# Small nuclear ribonucleoprotein G (Snrpg), Mus musculus (entries 1 to 178 of 357)

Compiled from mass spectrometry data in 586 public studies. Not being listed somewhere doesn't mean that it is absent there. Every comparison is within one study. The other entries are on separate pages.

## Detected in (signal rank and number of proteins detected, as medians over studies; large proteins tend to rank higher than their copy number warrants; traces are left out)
- bone marrow inflammatory monocytes [rank 180 of 6700 (1 study)]
- pancreatic epithelial cells [rank 160 of 5400 (1 study)]
- hematopoietic progenitor cells [rank 190 of 6600 (1 study)]
- MEF cells [rank 180 of 5100 (1 study)]
- mast cells [rank 280 of 6600 (1 study)]
- pancreatic cancer cells [rank 310 of 7100 (1 study)]
- small cell lung cancer cells [rank 290 of 5700 (1 study)]
- spinal cord macrophages [rank 370 of 8400 (1 study)]
- microglia [rank 340 of 6100 (8 studies, middle half 250 to 880)]
- IMG microglial cells [rank 420 of 7700 (2 studies, 220 to 630)]
- spermatocytes [rank 410 of 7000 (1 study)]
- bone marrow [rank 440 of 7600 (2 studies, 280 to 600)]
- neural progenitor cells [rank 350 of 4600 (2 studies, 300 to 390)]
- CGR8 cells [rank 400 of 6000 (1 study)]
- intestinal epithelial cells [rank 440 of 7300 (1 study)]
- embryonic cerebral cortex [rank 430 of 6200 (2 studies, 330 to 530)]
- neuroblastoma tumor [rank 510 of 8200 (2 studies, 440 to 590)]
- Hepa 1-6 cells [rank 470 of 6100 (2 studies, 140 to 790)]
- activated T cells [rank 290 of 2300 (1 study)]
- cardiac outflow tract [rank 500 of 6200 (1 study)]
- Neuro-2a cells [rank 470 of 5200 (4 studies, 240 to 640)]
- CD8+ T cells [rank 550 of 6500 (14 studies, middle half 300 to 960)]
- round spermatids [rank 540 of 6100 (2 studies, 460 to 610)]
- hepatoma cells [rank 640 of 8600 (1 study)]
- cultured microglia [rank 640 of 7000 (1 study)]
- marginal zone B cells [rank 530 of 4900 (1 study)]
- splenic marginal zone B cells [rank 540 of 4900 (1 study)]
- dentate gyrus granule cell layer [rank 470 of 3700 (1 study)]
- pancreatic cancer organoids [rank 560 of 5100 (1 study)]
- skin [rank 560 of 5100 (2 studies, 490 to 640)]
- ovary [rank 650 of 6900 (2 studies, 400 to 910)]
- J774A.1 cells [rank 610 of 5900 (1 study)]
- primary myoblasts [rank 590 of 5000 (2 studies, 390 to 780)]
- hippocampal neurons [rank 740 of 8000 (1 study)]
- T cells [rank 660 of 6100 (3 studies, 620 to 2800)]
- thymus [rank 760 of 7900 (2 studies, 670 to 850)]
- liver-recruited macrophages [rank 580 of 4600 (1 study)]
- Hoxb8 progenitor cells [rank 600 of 4800 (1 study)]
- cortical GFP-negative cells [rank 550 of 3900 (2 studies, 480 to 610)]
- activated B cells [rank 780 of 7800 (2 studies, 750 to 820)]
- CD4+ T cells [rank 700 of 6100 (9 studies, middle half 180 to 1100)]
- spleen [rank 710 of 6300 (12 studies, middle half 450 to 2300)]
- BV-2 cells [rank 700 of 6000 (5 studies, 370 to 1200)]
- spermatogonia [rank 700 of 5900 (2 studies, 530 to 880)]
- oocytes [rank 580 of 3600 (3 studies, 350 to 2200)]
- forearm bone [rank 810 of 6400 (1 study)]
- pancreatic islets [rank 960 of 8400 (3 studies, 710 to 1800)]
- jejunum [rank 770 of 5400 (3 studies, 230 to 1100)]
- cancer-associated fibroblasts [rank 780 of 5500 (1 study)]
- stomach [rank 920 of 7700 (3 studies, 670 to 1200)]
- C2C12 myotubes [rank 780 of 5400 (2 studies, 450 to 1100)]
- cortical projection neurons [rank 410 of 1400 (1 study)]
- calvarial osteoblasts [rank 750 of 4800 (1 study)]
- embryonic fibroblasts [rank 870 of 6400 (21 studies, middle half 650 to 1400)]
- large intestine [rank 950 of 7300 (1 study)]
- natural killer cells [rank 760 of 4600 (2 studies, 160 to 1400)]
- neural stem cells [rank 720 of 4000 (3 studies, 480 to 760)]
- pre-B cells [rank 620 of 3000 (2 studies, 480 to 770)]
- B cells [rank 790 of 4700 (2 studies, 540 to 1000)]
- MII oocytes [rank 850 of 5200 (2 studies, 720 to 980)]
- intestine [rank 910 of 6000 (4 studies, 670 to 1900)]
- immortalized bone marrow-derived macrophages [rank 780 of 4400 (5 studies, 240 to 2300)]
- astrocytes [rank 990 of 6800 (2 studies, 370 to 1600)]
- kidney medullary cells [rank 780 of 4200 (1 study)]
- pluripotent stem cells [rank 1000 of 7000 (1 study)]
- LM3 cells [rank 920 of 5800 (1 study)]
- AML12 cells [rank 920 of 5600 (2 studies, 310 to 1500)]
- leukemia stem cells [rank 960 of 6100 (2 studies, 650 to 1300)]
- primary neurons [rank 1200 of 9200 (1 study)]
- pelvis [rank 980 of 6100 (1 study)]
- sublingual gland [rank 790 of 3900 (1 study)]
- visceral adipose tissue [rank 1000 of 6300 (2 studies, 570 to 1500)]
- small intestine epithelium [rank 840 of 4200 (2 studies, 720 to 970)]
- iKras PDAC cells [rank 930 of 5100 (1 study)]
- morula [rank 850 of 4300 (2 studies, 830 to 870)]
- blastocyst [rank 860 of 4300 (4 studies, 160 to 1100)]
- somites [rank 1100 of 7500 (1 study)]
- pancreas [rank 1100 of 7400 (2 studies, 1000 to 1200)]
- Pfa1 embryonic fibroblasts [rank 580 of 1900 (1 study)]
- blood myeloid cells [rank 1000 of 6000 (1 study)]
- late 1-cell embryo [rank 980 of 5200 (2 studies, 820 to 1100)]
- activated CD4+ T cells [rank 920 of 4600 (2 studies, 740 to 1100)]
- cytotoxic T cells [rank 1100 of 6600 (5 studies, 790 to 1800)]
- anterior presomitic mesoderm [rank 1200 of 7500 (1 study)]
- preMegE bone marrow progenitors [rank 890 of 4200 (1 study)]
- blood progenitor cells [rank 1200 of 8300 (1 study)]
- bone marrow neutrophils [rank 840 of 3700 (2 studies, 580 to 1100)]
- head [rank 1000 of 5800 (1 study)]
- subcutaneous adipose tissue [rank 1100 of 6200 (2 studies, 540 to 1700)]
- C2C12 cells [rank 1100 of 6100 (2 studies, 740 to 1400)]
- mammary tumor cells [rank 730 of 2800 (2 studies, 560 to 900)]
- gonadal white adipocytes [rank 1200 of 7600 (1 study)]
- γδT17 cells [rank 1100 of 6100 (1 study)]
- preCFU-E bone marrow progenitors [rank 940 of 4400 (1 study)]
- Renca cells [rank 430 of 920 (1 study)]
- femur [rank 870 of 3700 (2 studies, 620 to 1100)]
- LSK hematopoietic stem and progenitor cells [rank 560 of 1500 (1 study)]
- late 2-cell embryo [rank 1000 of 5200 (2 studies, 890 to 1200)]
- embryonic stem cells [rank 1000 of 5000 (21 studies, middle half 520 to 1600)]
- muscle stem cells [rank 1100 of 5900 (2 studies, 690 to 1500)]
- Hoxb8-derived neutrophils [rank 910 of 3900 (1 study)]
- mIMCD-3 cells [rank 1000 of 5100 (2 studies, 360 to 1700)]
- epididymal white adipose tissue [rank 1100 of 5300 (4 studies, 370 to 2900)]
- subcutaneous white adipose tissue [rank 1200 of 6100 (3 studies, 1100 to 1800)]
- EpH4 cells [rank 650 of 1800 (1 study)]
- bEnd.3 cells [rank 1100 of 5300 (2 studies)]
- glomerulus [rank 1100 of 5100 (4 studies, 750 to 4100)]
- mini-oocytes [rank 1200 of 6000 (1 study)]
- bone marrow stromal cells [rank 440 of 800 (1 study)]
- retina [rank 1100 of 4500 (10 studies, middle half 720 to 1600)]
- retinal progenitor cells [rank 1100 of 4700 (1 study)]
- rod photoreceptors [rank 520 of 1100 (1 study)]
- Ba/F3 cells [rank 1100 of 4900 (3 studies, 640 to 1300)]
- posterior presomitic mesoderm [rank 1400 of 7400 (1 study)]
- monocytic MDSCs [rank 710 of 1900 (1 study)]
- RAW264.7 cells [rank 1200 of 5100 (4 studies, 480 to 2100)]
- gonadal adipose tissue [rank 1300 of 6400 (1 study)]
- hippocampal CA pyramidal cell layer [rank 1000 of 3800 (1 study)]
- intestinal organoids [rank 1100 of 4600 (3 studies, 740 to 1500)]
- Y1 cells [rank 990 of 3400 (1 study)]
- AML cells [rank 1300 of 5600 (1 study)]
- tail tendon [rank 830 of 2300 (1 study)]
- submandibular gland [rank 1100 of 3900 (1 study)]
- cortical cultures (Mus musculus with Human alphaherpesvirus 1) [rank 1100 of 4100 (1 study)]
- lens [rank 970 of 3100 (2 studies, 750 to 1200)]
- tibialis anterior muscle [rank 960 of 3000 (1 study)]
- gastruloids [rank 1300 of 5000 (1 study)]
- GT1-7 cells [rank 1100 of 3700 (1 study)]
- fibroblasts [rank 1400 of 6400 (2 studies, 1100 to 1800)]
- bone marrow-derived dendritic cells (Mus musculus with Murine coronavirus) [rank 930 of 2600 (1 study)]
- bone marrow monocytes [rank 1200 of 4100 (1 study)]
- dorsal root ganglion [rank 1700 of 8800 (2 studies, 880 to 2600)]
- cerebellum [rank 1400 of 5500 (5 studies, 480 to 2700)]
- naive CD4+ T cells [rank 1200 of 3800 (3 studies, 710 to 1200)]
- sciatic nerve [rank 1500 of 6400 (5 studies, 1000 to 3400)]
- paw skin [rank 1600 of 6900 (2 studies, 1000 to 2100)]
- ileum [rank 1500 of 6100 (1 study)]
- NIH-3T3 cells [rank 1300 of 4600 (8 studies, middle half 1100 to 2000)]
- spleen B cells [rank 1500 of 5900 (2 studies, 1100 to 1900)]
- preosteoclasts [rank 1500 of 5600 (1 study)]
- proximal colon [rank 1500 of 5900 (1 study)]
- testis [rank 1500 of 5900 (7 studies, 530 to 2400)]
- renal proximal tubule cells [rank 910 of 2000 (1 study)]
- bone marrow-derived dendritic cells [rank 1100 of 2900 (2 studies, 1000 to 1200)]
- aorta [rank 1300 of 4200 (2 studies, 770 to 1900)]
- neural retina [rank 1600 of 6200 (2 studies, 420 to 2800)]
- cortical cultures [rank 1300 of 4200 (1 study)]
- neocortex [rank 1500 of 5100 (1 study)]
- activated splenocytes [rank 1500 of 5000 (1 study)]
- spleen T cells [rank 1200 of 3300 (1 study)]
- hepatocytes [rank 1500 of 4900 (4 studies, 560 to 3500)]
- macrophages [rank 1500 of 5500 (2 studies, 570 to 2500)]
- colon epithelial cells [rank 1400 of 4700 (4 studies, 1100 to 3300)]
- brown adipose tissue [rank 1400 of 4700 (7 studies, 1100 to 1700)]
- pericytes [rank 1500 of 5000 (1 study)]
- lung tumor [rank 1500 of 5000 (2 studies, 950 to 2100)]
- immortalized macrophages [rank 1500 of 4900 (1 study)]
- circle of Willis [rank 1400 of 4000 (1 study)]
- hypothalamus [rank 1800 of 6700 (4 studies, 910 to 3300)]
- reprogrammed hepatocytes [rank 1300 of 3800 (1 study)]
- cortical neurons [rank 1600 of 5200 (8 studies, middle half 1500 to 2100)]
- MIN6 cells [rank 1700 of 5600 (2 studies, 1100 to 2200)]
- forepaw [rank 1300 of 3500 (1 study)]
- distal colon [rank 1700 of 6000 (1 study)]
- kidney [rank 1700 of 5800 (16 studies, middle half 1000 to 2400)]
- brain endothelial cells [rank 1600 of 4900 (4 studies, 250 to 2600)]
- right ventricle [rank 1600 of 4900 (3 studies, 1500 to 2400)]
- spinal cord [rank 1700 of 5300 (2 studies, 1400 to 1900)]
- bone marrow-derived macrophages [rank 1600 of 5100 (9 studies, middle half 630 to 2100)]
- colon [rank 1500 of 4400 (8 studies, middle half 940 to 1600)]
- liver [rank 1700 of 5300 (62 studies, middle half 1300 to 2100)]
- lung [rank 1800 of 6000 (16 studies, middle half 1000 to 2200)]
- small intestine [rank 1800 of 6000 (2 studies, 480 to 3200)]
- cortico-hippocampal neurons [rank 1500 of 3800 (1 study)]
- Paneth cells [rank 1600 of 4600 (1 study)]
- fetal liver HSPCs [rank 1500 of 3800 (1 study)]
- peritoneal exudate cells [rank 1700 of 4700 (1 study)]
- back skin [rank 1500 of 3600 (1 study)]